== Free amino acids and related amines in gastrocnemius muscle of sedentary, vehicle-treated male mdx mice ==

The mdx mouse lacks dystrophin and is the standard model of Duchenne muscular dystrophy. Its muscles also lose sarcolemmal neuronal nitric oxide synthase, which leaves them short of nitric oxide signalling. These male mice received only the vehicle, peanut butter without drug, once a day for seven days and were not exercised. They served as controls for the nitric oxide-donating naproxen derivative naproxcinod, and the gastrocnemius was frozen two hours after the last dose for targeted measurement of amino acids and amino metabolites.

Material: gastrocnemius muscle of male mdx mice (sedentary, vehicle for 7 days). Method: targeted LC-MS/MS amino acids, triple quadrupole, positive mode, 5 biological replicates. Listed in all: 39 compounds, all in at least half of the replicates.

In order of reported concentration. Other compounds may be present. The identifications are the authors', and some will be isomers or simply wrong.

Taurine; Carnosine; Glycine; Alanine; Anserine; Glutamine; Glutamic acid; Lysine; Serine; Histidine; Threonine; Arginine; Proline; Hydroxyproline; Leucine; Valine; Aspartic acid; Citrulline; Asparagine; Phenylalanine; Tyrosine; Methionine; Isoleucine; beta-Alanine; Ornithine; Ethanolamine; Phosphoethanolamine.
Cystine; Tryptophan; 3-Methylhistidine; 1-Methylhistidine; Cystathionine; Sarcosine; 2-Aminoadipic acid; 2-Aminobutyric acid; 4-Aminobutyric acid; Hydroxylysine; 3-Aminoisobutyric acid: detected in 4 of 5; allo-Isoleucine.

Taurine accounts for by far the largest share of the panel. Next come the histidine-containing dipeptides carnosine and anserine, which act as pH buffers in skeletal muscle, together with glycine, alanine and glutamine. Hydroxyproline, which comes mainly from collagen breakdown, is measurable, as can be expected in dystrophic muscle that contains fibrotic tissue.